# Tmem163 Transmembrane protein 163 in Rattus norvegicus

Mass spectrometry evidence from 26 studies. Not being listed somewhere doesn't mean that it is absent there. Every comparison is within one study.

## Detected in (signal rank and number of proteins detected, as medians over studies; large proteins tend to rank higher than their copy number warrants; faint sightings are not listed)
- cerebellum molecular layer: no. 710 of 5100 (1 study)
- cerebral cortex: no. 1000 of 3900 (1 study)
- cerebellar white matter: no. 1600 of 4900 (1 study)
- spinal cord: no. 1700 of 4900 (3 studies, 1500 to 3300)
- brain: no. 1400 of 3200 (6 studies, 980 to 2100)
- hippocampus: no. 2000 of 5600 (4 studies, 1500 to 3900)
- medial prefrontal cortex: no. 1900 of 4500 (1 study)
- medial amygdala: no. 1900 of 4500 (1 study)
- neurointermediate lobe of pituitary: no. 2500 of 7400 (2 studies, 2400 to 2600)
- neocortex: no. 2100 of 3300 (1 study)
- INS-1E cells: no. 3900 of 10000 (1 study)
- lateral septum: no. 2400 of 3800 (1 study)
- frontal cortex: no. 3700 of 5800 (2 studies, 2900 to 4400)

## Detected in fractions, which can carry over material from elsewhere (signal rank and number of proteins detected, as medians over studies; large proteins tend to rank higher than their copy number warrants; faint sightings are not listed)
- brain, synaptic vesicles: no. 87 of 2300 (2 studies, 69 to 100)
- INS-1E cells, membranes: no. 2100 of 9300 (1 study)

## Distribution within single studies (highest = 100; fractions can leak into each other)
- brain 100, lung 10
- fractions of INS-1E cells: membranes 100, nucleus 52, whole 42, cytoplasm 11

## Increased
- NHE6 knockout vs wild type [hippocampus of 8.5-month-old male rats]: 1.5x (n=7)

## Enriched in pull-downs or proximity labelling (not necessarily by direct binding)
- UV crosslinking vs no UV, after pacSph labelling [streptavidin pull-downs of pacSph-labelled sphingolipid-protein complexes from Sgpl1-knockout rat Ins1E cells]: 7.8x (n=4, technical repeats)

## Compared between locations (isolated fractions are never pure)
- synaptic vesicle fraction vs synaptosome fraction [Rattus norvegicus brain]: 14x higher (n=3)
- cytoplasm vs total lysate [Rattus norvegicus INS-1E cells]: 5.2x lower (n=3)
- membrane fraction vs total lysate [Rattus norvegicus INS-1E cells]: 1.9x higher (n=3)
- liver vs brain [Rattus norvegicus]: quantified only in brain (n=8, technical repeats)